Pseudomonas putida hyi (Hydroxypyruvate isomerase)

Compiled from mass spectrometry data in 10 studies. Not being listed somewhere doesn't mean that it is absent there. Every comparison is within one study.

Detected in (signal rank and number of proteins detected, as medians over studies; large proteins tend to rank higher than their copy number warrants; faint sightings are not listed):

- cultured cells  rank 1200 of 2100 (9 studies, middle half 1100 to 1300)

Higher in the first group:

- 24 h vs 8 h in deepwell plates [Pseudomonas putida KT2440 engineered strain 2595]: 1.5-fold (n=3)
- CRISPRi PP_0368+PP_0812+PP_0814 vs control strain [Pseudomonas putida KT2440 CRISPRi strains engineered for isoprenol production]: 4.1-fold (n=3)
- CRISPRi PP_0368+PP_0812+PP_0815+PP_2136 vs control strain [Pseudomonas putida KT2440 CRISPRi strains engineered for isoprenol production]: 5.4-fold (n=3)
- CRISPRi PP_0812+PP_0813+PP_0814 vs control strain [Pseudomonas putida KT2440 CRISPRi strains engineered for isoprenol production]: 4.1-fold (n=3)
- CRISPRi PP_0812+PP_0813+PP_1317 vs control strain [Pseudomonas putida KT2440 CRISPRi strains engineered for isoprenol production]: 4.6-fold (n=3); this study has 2 more such comparisons

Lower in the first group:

- L-malate added to D-alanine vs D-alanine alone [engineered Pseudomonas putida KT2440 strain grown in M9 minimal medium]: 2.2-fold (n=3)